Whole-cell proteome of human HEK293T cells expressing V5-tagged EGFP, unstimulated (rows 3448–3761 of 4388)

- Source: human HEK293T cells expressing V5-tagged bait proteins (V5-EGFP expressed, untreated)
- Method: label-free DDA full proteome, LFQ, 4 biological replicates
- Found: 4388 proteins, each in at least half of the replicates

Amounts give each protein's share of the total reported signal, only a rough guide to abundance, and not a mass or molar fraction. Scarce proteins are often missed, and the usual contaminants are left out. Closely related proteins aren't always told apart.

rank	symbol	accession	description	share (ppm)	detected_in
3448	SYNGR1	O43759	Synaptogyrin-1	13	3/4
3449	COA6	Q5JTJ3	Cytochrome c oxidase assembly factor 6 homolog	13	2/4
3450	BOLA3	Q53S33	BolA-like protein 3	13	3/4
3451	BUD13	Q9BRD0	BUD13 homolog	13	4/4
3452	ATP6V1F	Q16864	V-type proton ATPase subunit F	13	2/4
3453	MAPT	P10636	Microtubule-associated protein tau	13	4/4
3454	P4HA2	O15460	Prolyl 4-hydroxylase subunit alpha-2	13	4/4
3455	VPS51	Q9UID3	Vacuolar protein sorting-associated protein 51 homolog	13	4/4
3456	SNF8	Q96H20	Vacuolar-sorting protein SNF8	13	4/4
3457	SRFBP1	Q8NEF9	Serum response factor-binding protein 1	13	4/4
3458	CCNB2	O95067	G2/mitotic-specific cyclin-B2	13	3/4
3459	SIRT1	Q96EB6	NAD-dependent protein deacetylase sirtuin-1	13	4/4
3460	TOM1	O60784	Target of Myb1 membrane trafficking protein	13	4/4
3461	CC2D1A	Q6P1N0	Coiled-coil and C2 domain-containing protein 1A	13	4/4
3462	STXBP2	Q15833	Syntaxin-binding protein 2	13	4/4
3463	NEFL	P07196	Neurofilament light polypeptide	13	4/4
3464	ABCC1	P33527	Multidrug resistance-associated protein 1	13	4/4
3465	HTRA2	O43464	Serine protease HTRA2, mitochondrial	13	4/4
3466	CASC3	O15234	Protein CASC3	13	4/4
3467	AFF4	Q9UHB7	AF4/FMR2 family member 4	13	4/4
3468	IRAK1	P51617	Interleukin-1 receptor-associated kinase 1	13	3/4
3469	SMPDL3B	Q92485	Acid sphingomyelinase-like phosphodiesterase 3b	13	4/4
3470	MOSPD2	Q8NHP6	Motile sperm domain-containing protein 2	13	4/4
3471	PDP1	Q9P0J1	[Pyruvate dehydrogenase [acetyl-transferring]]-phosphatase 1, mitochondrial	13	3/4
3472	USP47	Q96K76	Ubiquitin carboxyl-terminal hydrolase 47	13	4/4
3473	NCAM1	P13591	Neural cell adhesion molecule 1	13	4/4
3474	LPCAT3	Q6P1A2	Lysophospholipid acyltransferase 5	13	4/4
3475	RNF5	Q99942	E3 ubiquitin-protein ligase RNF5	13	4/4
3476	GK/GK3	P32189	Glycerol kinase	13	4/4
3477	GRPEL2	Q8TAA5	GrpE protein homolog 2, mitochondrial	13	4/4
3478	ZNF787	Q6DD87	Zinc finger protein 787	13	4/4
3479	TOLLIP	Q9H0E2	Toll-interacting protein	12	4/4
3480	SQLE	Q14534	Squalene monooxygenase	12	4/4
3481	VPS52	Q8N1B4	Vacuolar protein sorting-associated protein 52 homolog	12	3/4
3482	ITCH	Q96J02	E3 ubiquitin-protein ligase Itchy homolog	12	4/4
3483	CENPM	Q9NSP4	Centromere protein M	12	4/4
3484	ATAD5	Q96QE3	ATPase family AAA domain-containing protein 5	12	4/4
3485	LYRM2	Q9NU23	LYR motif-containing protein 2	12	4/4
3486	KIF18B	Q86Y91	Kinesin-like protein KIF18B	12	4/4
3487	ARIH2	O95376	E3 ubiquitin-protein ligase ARIH2	12	4/4
3488	FADS2	O95864	Acyl-CoA 6-desaturase	12	4/4
3489	MED17	Q9NVC6	Mediator of RNA polymerase II transcription subunit 17	12	3/4
3490	PDE6D	O43924	Retinal rod rhodopsin-sensitive cGMP 3',5'-cyclic phosphodiesterase subunit delta	12	4/4
3491	SLC4A7	Q9Y6M7	Sodium bicarbonate cotransporter 3	12	3/4
3492	UBE3A	Q05086	Ubiquitin-protein ligase E3A	12	4/4
3493	TMEM38B	Q9NVV0	Trimeric intracellular cation channel type B	12	4/4
3494	CRLF3	Q8IUI8	Cytokine receptor-like factor 3	12	4/4
3495	NAA40	Q86UY6	N-alpha-acetyltransferase 40	12	4/4
3496	PUM2	Q8TB72	Pumilio homolog 2	12	4/4
3497	SLC33A1	O00400	Acetyl-coenzyme A transporter 1	12	3/4
3498	FADD	Q13158	FAS-associated death domain protein	12	2/4
3499	GOLGA5	Q8TBA6	Golgin subfamily A member 5	12	4/4
3500	ACBD6	Q9BR61	Acyl-CoA-binding domain-containing protein 6	12	3/4
3501	C2orf49	Q9BVC5	Ashwin	12	4/4
3502	SPG7	Q9UQ90	Mitochondrial inner membrane m-AAA protease component paraplegin	12	3/4
3503	PLA2G4A	P47712	Cytosolic phospholipase A2	12	4/4
3504	ANAPC4	Q9UJX5	Anaphase-promoting complex subunit 4	12	4/4
3505	THNSL1	Q8IYQ7	Threonine synthase-like 1	12	4/4
3506	GTF2H1	P32780	General transcription factor IIH subunit 1	12	4/4
3507	PRCP	P42785	Lysosomal Pro-X carboxypeptidase	12	4/4
3508	GTF2B	Q00403	Transcription initiation factor IIB	12	4/4
3509	TUBB3	Q13509	Tubulin beta-3 chain	12	4/4
3510	RPP25L	Q8N5L8	Ribonuclease P protein subunit p25-like protein	12	4/4
3511	VPS13C	Q709C8	Intermembrane lipid transfer protein VPS13C	12	4/4
3512	NT5C3A	Q9H0P0	Cytosolic 5'-nucleotidase 3A	12	4/4
3513	DUSP11	O75319	RNA/RNP complex-1-interacting phosphatase	12	4/4
3514	TBC1D13	Q9NVG8	TBC1 domain family member 13	12	4/4
3515	ANK3	Q12955	Ankyrin-3	12	4/4
3516	STAG1	Q8WVM7	Cohesin subunit SA-1	12	4/4
3517	LSM14B	Q9BX40	Protein LSM14 homolog B	12	3/4
3518	RFK	Q969G6	Riboflavin kinase	12	2/4
3519	PPIC	P45877	Peptidyl-prolyl cis-trans isomerase C	12	3/4
3520	ATG7	O95352	Ubiquitin-like modifier-activating enzyme ATG7	12	3/4
3521	ISG20L2	Q9H9L3	Interferon-stimulated 20 kDa exonuclease-like 2	12	4/4
3522	NUBPL	Q8TB37	Iron-sulfur cluster transfer protein NUBPL	12	4/4
3523	SMYD3	Q9H7B4	Histone-lysine N-methyltransferase SMYD3	12	4/4
3524	GOLGA4	Q13439	Golgin subfamily A member 4	12	3/4
3525	QTRT2	Q9H974	Queuine tRNA-ribosyltransferase accessory subunit 2	12	4/4
3526	CXADR	P78310	Coxsackievirus and adenovirus receptor	12	3/4
3527	ZNF622	Q969S3	Cytoplasmic 60S subunit biogenesis factor ZNF622	12	3/4
3528	SMYD5	Q6GMV2	Protein-lysine N-trimethyltransferase SMYD5	12	3/4
3529	HDHD2	Q9H0R4	Haloacid dehalogenase-like hydrolase domain-containing protein 2	12	4/4
3530	POLR3D	P05423	DNA-directed RNA polymerase III subunit RPC4	12	4/4
3531	TBK1	Q9UHD2	Serine/threonine-protein kinase TBK1	12	3/4
3532	MAP2K6	P52564	Dual specificity mitogen-activated protein kinase kinase 6	12	4/4
3533	PPP3R1	P63098	Calcineurin subunit B type 1	12	4/4
3534	CREBBP	Q92793	CREB-binding protein	12	4/4
3535	KIAA1143	Q96AT1	Uncharacterized protein KIAA1143	12	4/4
3536	CGN	Q9P2M7	Cingulin	12	4/4
3537	PCYOX1L	Q8NBM8	Prenylcysteine oxidase 1-like	12	3/4
3538	ADGRL2	O95490	Adhesion G protein-coupled receptor L2	12	3/4
3539	BAIAP2	Q9UQB8	BAR/IMD domain-containing adapter protein 2	12	3/4
3540	PPT2	Q9UMR5	Lysosomal thioesterase PPT2	12	3/4
3541	PAK1	Q13153	Serine/threonine-protein kinase PAK 1	12	4/4
3542	MRPS21	P82921	Small ribosomal subunit protein bS21m	12	4/4
3543	RANBP10	Q6VN20	Ran-binding protein 10	12	4/4
3544	TRAPPC1	Q9Y5R8	Trafficking protein particle complex subunit 1	12	3/4
3545	TSEN34	Q9BSV6	tRNA-splicing endonuclease subunit Sen34	12	4/4
3546	KIF21A	Q7Z4S6	Kinesin-like protein KIF21A	12	4/4
3547	PARD3	Q8TEW0	Partitioning defective 3 homolog	12	3/4
3548	ANLN	Q9NQW6	Anillin	12	4/4
3549	CDC42BPA	Q5VT25	Serine/threonine-protein kinase MRCK alpha	12	3/4
3550	MAK16	Q9BXY0	Protein MAK16 homolog	12	2/4
3551	NEPRO	Q6NW34	Nucleolus and neural progenitor protein	12	4/4
3552	CHD3	Q12873	Chromodomain-helicase-DNA-binding protein 3	12	3/4
3553	GFM2	Q969S9	Ribosome-releasing factor 2, mitochondrial	12	3/4
3554	LRRFIP2	Q9Y608	Leucine-rich repeat flightless-interacting protein 2	12	4/4
3555	PTK2	Q05397	Focal adhesion kinase 1	11	4/4
3556	GTPBP6	O43824	Putative GTP-binding protein 6	11	4/4
3557	ASPSCR1	Q9BZE9	Tether containing UBX domain for GLUT4	11	3/4
3558	VEZF1	Q14119	Vascular endothelial zinc finger 1	11	3/4
3559	TTC9C	Q8N5M4	Tetratricopeptide repeat protein 9C	11	4/4
3560	YIF1A	O95070	Protein YIF1A	11	4/4
3561	ANKHD1	Q8IWZ3	Ankyrin repeat and KH domain-containing protein 1	11	4/4
3562	HINT3	Q9NQE9	Adenosine 5'-monophosphoramidase HINT3	11	3/4
3563	DLGAP5	Q15398	Disks large-associated protein 5	11	4/4
3564	POLR3F	Q9H1D9	DNA-directed RNA polymerase III subunit RPC6	11	4/4
3565	MARS2	Q96GW9	Methionine--tRNA ligase, mitochondrial	11	4/4
3566	FOXC1	Q12948	Forkhead box protein C1	11	3/4
3567	PMF1	Q6P1K2	Polyamine-modulated factor 1	11	3/4
3568	NSMCE4A	Q9NXX6	Non-structural maintenance of chromosomes element 4 homolog A	11	3/4
3569	ZWILCH	Q9H900	Protein zwilch homolog	11	4/4
3570	CASP2	P42575	Caspase-2	11	4/4
3571	COMMD4	Q9H0A8	COMM domain-containing protein 4	11	4/4
3572	ZFP91	Q96JP5	E3 ubiquitin-protein ligase ZFP91	11	3/4
3573	ISCA2	Q86U28	Iron-sulfur cluster assembly 2 homolog, mitochondrial	11	3/4
3574	GOSR1	O95249	Golgi SNAP receptor complex member 1	11	3/4
3575	PTDSS1	P48651	Phosphatidylserine synthase 1	11	4/4
3576	ERCC2	P18074	General transcription and DNA repair factor IIH helicase subunit XPD	11	4/4
3577	GCAT	O75600	2-amino-3-ketobutyrate coenzyme A ligase, mitochondrial	11	4/4
3578	ANO10	Q9NW15	Anoctamin-10	11	4/4
3579	ZNF687	Q8N1G0	Zinc finger protein 687	11	3/4
3580	TRAPPC8	Q9Y2L5	Trafficking protein particle complex subunit 8	11	4/4
3581	RREB1	Q92766	Ras-responsive element-binding protein 1	11	4/4
3582	MIEF1	L0R8F8	Mitochondrial ribosome and complex I assembly factor AltMIEF1	11	4/4
3583	ACTR1B	P42025	Beta-centractin	11	3/4
3584	MGAT2	Q10469	Alpha-1,6-mannosyl-glycoprotein 2-beta-N-acetylglucosaminyltransferase	11	3/4
3585	USP28	Q96RU2	Ubiquitin carboxyl-terminal hydrolase 28	11	4/4
3586	ZNF593	O00488	Zinc finger protein 593	11	3/4
3587	SHOC2	Q9UQ13	Leucine-rich repeat protein SHOC-2	11	4/4
3588	CDC34	P49427	Ubiquitin-conjugating enzyme E2 R1	11	4/4
3589	TIMM17B	O60830	Mitochondrial import inner membrane translocase subunit Tim17-B	11	4/4
3590	CCDC8	Q9H0W5	Coiled-coil domain-containing protein 8	11	4/4
3591	SLC30A9	Q6PML9	Proton-coupled zinc antiporter SLC30A9, mitochondrial	11	4/4
3592	FADS1	O60427	Acyl-CoA (8-3)-desaturase	11	4/4
3593	MIER1	Q8N108	Mesoderm induction early response protein 1	11	3/4
3594	GIT1	Q9Y2X7	ARF GTPase-activating protein GIT1	11	2/4
3595	HEATR6	Q6AI08	HEAT repeat-containing protein 6	11	4/4
3596	CUEDC2	Q9H467	CUE domain-containing protein 2	11	4/4
3597	MED24	O75448	Mediator of RNA polymerase II transcription subunit 24	11	4/4
3598	LNPEP	Q9UIQ6	Leucyl-cystinyl aminopeptidase	11	3/4
3599	CDC42BPB	Q9Y5S2	Serine/threonine-protein kinase MRCK beta	11	4/4
3600	ATR	Q13535	Serine/threonine-protein kinase ATR	11	4/4
3601	ARL2BP	Q9Y2Y0	ADP-ribosylation factor-like protein 2-binding protein	11	2/4
3602	HIRA	P54198	Protein HIRA	11	4/4
3603	SYVN1	Q86TM6	E3 ubiquitin-protein ligase synoviolin	11	3/4
3604	USP16	Q9Y5T5	Ubiquitin carboxyl-terminal hydrolase 16	11	4/4
3605	ADD2	P35612	Beta-adducin	11	3/4
3606	NUDCD3	Q8IVD9	NudC domain-containing protein 3	11	4/4
3607	AKT2	P31751	RAC-beta serine/threonine-protein kinase	11	4/4
3608	VPS16	Q9H269	Vacuolar protein sorting-associated protein 16 homolog	11	3/4
3609	ARID1B	Q8NFD5	AT-rich interactive domain-containing protein 1B	11	4/4
3610	UBE2G2	P60604	Ubiquitin-conjugating enzyme E2 G2	11	4/4
3611	PLCB3	Q01970	1-phosphatidylinositol 4,5-bisphosphate phosphodiesterase beta-3	11	4/4
3612	P3H4	Q92791	Endoplasmic reticulum protein SC65	11	4/4
3613	NDUFS6	O75380	NADH dehydrogenase [ubiquinone] iron-sulfur protein 6, mitochondrial	11	4/4
3614	COG5	Q9UP83	Conserved oligomeric Golgi complex subunit 5	11	4/4
3615	RNASET2	O00584	Ribonuclease T2	11	4/4
3616	NBAS	A2RRP1	NBAS subunit of NRZ tethering complex	11	4/4
3617	TBC1D9B	Q66K14	TBC1 domain family member 9B	11	4/4
3618	SRGAP2	O75044	SLIT-ROBO Rho GTPase-activating protein 2	11	4/4
3619	TMEM97	Q5BJF2	Sigma intracellular receptor 2	11	4/4
3620	YAP1	P46937	Transcriptional coactivator YAP1	11	3/4
3621	CHEK1	O14757	Serine/threonine-protein kinase Chk1	11	3/4
3622	TOP3B	O95985	DNA topoisomerase 3-beta-1	11	4/4
3623	REXO2	Q9Y3B8	Oligoribonuclease, mitochondrial	11	2/4
3624	ZNF22	P17026	Zinc finger protein 22	11	3/4
3625	HS1BP3	Q53T59	HCLS1-binding protein 3	11	4/4
3626	GTF2E1	P29083	General transcription factor IIE subunit 1	11	3/4
3627	PTPN13	Q12923	Tyrosine-protein phosphatase non-receptor type 13	11	4/4
3628	PEX3	P56589	Peroxisomal biogenesis factor 3	11	4/4
3629	GABPA	Q06546	GA-binding protein alpha chain	11	3/4
3630	NDRG2	Q9UN36	Protein NDRG2	11	4/4
3631	COMMD3	Q9UBI1	COMM domain-containing protein 3	11	3/4
3632	KLC4	Q9NSK0	Kinesin light chain 4	11	4/4
3633	MORF4L1	Q9UBU8	Mortality factor 4-like protein 1	11	3/4
3634	PCLAF	Q15004	PCNA-associated factor	11	4/4
3635	EXOC6	Q8TAG9	Exocyst complex component 6	11	4/4
3636	CSTF2T	Q9H0L4	Cleavage stimulation factor subunit 2 tau variant	11	3/4
3637	NOL12	Q9UGY1	Nucleolar protein 12	11	3/4
3638	NAGLU	P54802	Alpha-N-acetylglucosaminidase	11	4/4
3639	TP53BP2	Q13625	Apoptosis-stimulating of p53 protein 2	10	4/4
3640	MAEA	Q7L5Y9	E3 ubiquitin-protein transferase MAEA	10	4/4
3641	LGALSL	Q3ZCW2	Galectin-related protein	10	4/4
3642	CRAT	P43155	Carnitine O-acetyltransferase	10	3/4
3643	PCF11	O94913	Pre-mRNA cleavage complex 2 protein Pcf11	10	3/4
3644	CCDC117	Q8IWD4	Coiled-coil domain-containing protein 117	10	3/4
3645	AGTRAP	Q6RW13	Type-1 angiotensin II receptor-associated protein	10	4/4
3646	MED8	Q96G25	Mediator of RNA polymerase II transcription subunit 8	10	4/4
3647	BRD7	Q9NPI1	Bromodomain-containing protein 7	10	3/4
3648	VPS35L	Q7Z3J2	VPS35 endosomal protein-sorting factor-like	10	4/4
3649	ZNF830	Q96NB3	Zinc finger protein 830	10	4/4
3650	GRK2	P25098	Beta-adrenergic receptor kinase 1	10	4/4
3651	NAA30	Q147X3	N-alpha-acetyltransferase 30	10	3/4
3652	SNRNP27	Q8WVK2	U4/U6.U5 small nuclear ribonucleoprotein 27 kDa protein	10	4/4
3653	FN1	P02751	Fibronectin	10	4/4
3654	STOM	P27105	Stomatin	10	2/4
3655	XRCC4	Q13426	DNA repair protein XRCC4	10	4/4
3656	NFYA	P23511	Nuclear transcription factor Y subunit alpha	10	4/4
3657	RWDD1	Q9H446	RWD domain-containing protein 1	10	4/4
3658	RETREG3	Q86VR2	Reticulophagy regulator 3	10	4/4
3659	VRK3	Q8IV63	Serine/threonine-protein kinase VRK3	10	4/4
3660	CDCA5	Q96FF9	Sororin	10	3/4
3661	PHF10	Q8WUB8	PHD finger protein 10	10	3/4
3662	LIN7A	O14910	Protein lin-7 homolog A	10	3/4
3663	OS9	Q13438	Protein OS-9	10	4/4
3664	PTGFRN	Q9P2B2	Prostaglandin F2 receptor negative regulator	10	3/4
3665	SLC30A7	Q8NEW0	Zinc transporter 7	10	3/4
3666	TMEM192	Q8IY95	Transmembrane protein 192	10	3/4
3667	HARS2	P49590	Histidine--tRNA ligase, mitochondrial	10	3/4
3668	RAB8B	Q92930	Ras-related protein Rab-8B	10	3/4
3669	ZNF768	Q9H5H4	Zinc finger protein 768	10	3/4
3670	PDLIM7	Q9NR12	PDZ and LIM domain protein 7	10	3/4
3671	SNX17	Q15036	Sorting nexin-17	10	4/4
3672	ARHGEF1	Q92888	Rho guanine nucleotide exchange factor 1	10	3/4
3673	SHMT1	P34896	Serine hydroxymethyltransferase, cytosolic	10	4/4
3674	UBE2G1	P62253	Ubiquitin-conjugating enzyme E2 G1	10	3/4
3675	ERLEC1	Q96DZ1	Endoplasmic reticulum lectin 1	10	4/4
3676	SLC25A19	Q9HC21	Mitochondrial thiamine pyrophosphate carrier	10	3/4
3677	DDA1	Q9BW61	DET1- and DDB1-associated protein 1	10	4/4
3678	DERA	Q9Y315	Deoxyribose-phosphate aldolase	10	4/4
3679	STK11IP	Q8N1F8	Serine/threonine-protein kinase 11-interacting protein	10	4/4
3680	CNNM3	Q8NE01	Metal transporter CNNM3	10	4/4
3681	KCTD15	Q96SI1	BTB/POZ domain-containing protein KCTD15	10	4/4
3682	COG7	P83436	Conserved oligomeric Golgi complex subunit 7	10	4/4
3683	ATP1B1	P05026	Sodium/potassium-transporting ATPase subunit beta-1	10	2/4
3684	RPUSD2	Q8IZ73	Pseudouridylate synthase RPUSD2	10	3/4
3685	RPP25	Q9BUL9	Ribonuclease P protein subunit p25	10	4/4
3686	ERC1	Q8IUD2	ELKS/Rab6-interacting/CAST family member 1	10	4/4
3687	CYP20A1	Q6UW02	Cytochrome P450 20A1	10	4/4
3688	NUDT9	Q9BW91	ADP-ribose pyrophosphatase, mitochondrial	10	3/4
3689	HPCAL1/HPCA	P37235	Hippocalcin-like protein 1	10	4/4
3690	TAF5	Q15542	Transcription initiation factor TFIID subunit 5	10	4/4
3691	GOLT1B	Q9Y3E0	Vesicle transport protein GOT1B	10	4/4
3692	PTCD1	O75127	Pentatricopeptide repeat-containing protein 1, mitochondrial	10	4/4
3693	SZRD1	Q7Z422	SUZ RNA-binding domain-containing	9.9	4/4
3694	SBNO1	A3KN83	Protein strawberry notch homolog 1	9.9	4/4
3695	NCKIPSD	Q9NZQ3	NCK-interacting protein with SH3 domain	9.9	4/4
3696	SMAP2	Q8WU79	Stromal membrane-associated protein 2	9.9	3/4
3697	ZFC3H1	O60293	Zinc finger C3H1 domain-containing protein	9.9	4/4
3698	ANAPC16	Q96DE5	Anaphase-promoting complex subunit 16	9.9	4/4
3699	SATB2	Q9UPW6	DNA-binding protein SATB2	9.9	3/4
3700	RNF113A	O15541	E3 ubiquitin-protein ligase RNF113A	9.9	3/4
3701	REEP4	Q9H6H4	Receptor expression-enhancing protein 4	9.8	4/4
3702	BEND3	Q5T5X7	BEN domain-containing protein 3	9.8	4/4
3703	BTN2A1	Q7KYR7	Butyrophilin subfamily 2 member A1	9.8	3/4
3704	NT5C	Q8TCD5	5'(3')-deoxyribonucleotidase, cytosolic type	9.8	4/4
3705	CNPY3	Q9BT09	Protein canopy homolog 3	9.8	4/4
3706	PAG1	Q9NWQ8	Phosphoprotein associated with glycosphingolipid-enriched microdomains 1	9.8	3/4
3707	PHF23	Q9BUL5	PHD finger protein 23	9.7	4/4
3708	RAB12	Q6IQ22	Ras-related protein Rab-12	9.7	3/4
3709	COG2	Q14746	Conserved oligomeric Golgi complex subunit 2	9.7	4/4
3710	HIP1R	O75146	Huntingtin-interacting protein 1-related protein	9.7	3/4
3711	RGS10	O43665	Regulator of G-protein signaling 10	9.7	4/4
3712	PARP2	Q9UGN5	Poly [ADP-ribose] polymerase 2	9.7	3/4
3713	SRR	Q9GZT4	Serine racemase	9.7	4/4
3714	DOHH	Q9BU89	Deoxyhypusine hydroxylase	9.6	4/4
3715	CALCOCO2	Q13137	Calcium-binding and coiled-coil domain-containing protein 2	9.6	4/4
3716	XPO6	Q96QU8	Exportin-6	9.6	4/4
3717	RNF213	Q63HN8	E3 ubiquitin-protein ligase RNF213	9.6	3/4
3718	RPS6KB1	P23443	Ribosomal protein S6 kinase beta-1	9.6	3/4
3719	GSK3A	P49840	Glycogen synthase kinase-3 alpha	9.6	4/4
3720	COMMD10	Q9Y6G5	COMM domain-containing protein 10	9.6	4/4
3721	RBM45	Q8IUH3	RNA-binding protein 45	9.6	4/4
3722	RALGAPB	Q86X10	Ral GTPase-activating protein subunit beta	9.5	4/4
3723	MICOS13	Q5XKP0	MICOS complex subunit MIC13	9.5	4/4
3724	CLK2	P49760	Dual specificity protein kinase CLK2	9.5	3/4
3725	RABL3	Q5HYI8	Rab-like protein 3	9.5	3/4
3726	COQ5	Q5HYK3	2-methoxy-6-polyprenyl-1,4-benzoquinol methylase, mitochondrial	9.5	3/4
3727	ALG2	Q9H553	Alpha-1,3/1,6-mannosyltransferase ALG2	9.5	3/4
3728	NRF1	Q16656	Nuclear respiratory factor 1	9.5	4/4
3729	RSRC1	Q96IZ7	Serine/Arginine-related protein 53	9.4	4/4
3730	SGF29	Q96ES7	SAGA-associated factor 29	9.4	4/4
3731	CCNA2	P20248	Cyclin-A2	9.4	3/4
3732	ZNF644	Q9H582	Zinc finger protein 644	9.4	4/4
3733	TRAPPC11	Q7Z392	Trafficking protein particle complex subunit 11	9.4	4/4
3734	KIF20B	Q96Q89	Kinesin-like protein KIF20B	9.3	4/4
3735	CAMSAP3	Q9P1Y5	Calmodulin-regulated spectrin-associated protein 3	9.3	3/4
3736	BSDC1	Q9NW68	BSD domain-containing protein 1	9.3	3/4
3737	QSOX2	Q6ZRP7	Sulfhydryl oxidase 2	9.3	4/4
3738	SPDL1	Q96EA4	Protein Spindly	9.3	4/4
3739	NIBAN2	Q96TA1	Protein Niban 2	9.3	3/4
3740	NCOR1	O75376	Nuclear receptor corepressor 1	9.3	4/4
3741	PVR	P15151	Poliovirus receptor	9.3	3/4
3742	DNAJC17	Q9NVM6	DnaJ homolog subfamily C member 17	9.3	4/4
3743	IP6K1	Q92551	Inositol hexakisphosphate kinase 1	9.3	4/4
3744	ANAPC2	Q9UJX6	Anaphase-promoting complex subunit 2	9.3	3/4
3745	INTS2	Q9H0H0	Integrator complex subunit 2	9.3	3/4
3746	PIK3C3	Q8NEB9	Phosphatidylinositol 3-kinase catalytic subunit type 3	9.3	4/4
3747	GAN	Q9H2C0	Gigaxonin	9.3	3/4
3748	POU2F1/POU2F3	P14859	POU domain, class 2, transcription factor 1	9.2	4/4
3749	ATP11C	Q8NB49	Phospholipid-transporting ATPase IG	9.2	4/4
3750	RHOG	P84095	Rho-related GTP-binding protein RhoG	9.2	2/4
3751	SEC61A2	Q9H9S3	Protein transport protein Sec61 subunit alpha isoform 2	9.2	4/4
3752	TRIM41	Q8WV44	E3 ubiquitin-protein ligase TRIM41	9.2	3/4
3753	RSBN1L	Q6PCB5	Lysine-specific demethylase RSBN1L	9.2	3/4
3754	ZC3H8	Q8N5P1	Zinc finger CCCH domain-containing protein 8	9.1	4/4
3755	DCTN5	Q9BTE1	Dynactin subunit 5	9.1	4/4
3756	HIP1	O00291	Huntingtin-interacting protein 1	9	3/4
3757	VPS72	Q15906	Vacuolar protein sorting-associated protein 72 homolog	9	3/4
3758	ARHGAP35	Q9NRY4	Rho GTPase-activating protein 35	9	4/4
3759	LYRM7	Q5U5X0	Complex III assembly factor LYRM7	9	2/4
3760	YEATS2	Q9ULM3	YEATS domain-containing protein 2	9	4/4
3761	KIF15	Q9NS87	Kinesin-like protein KIF15	9	4/4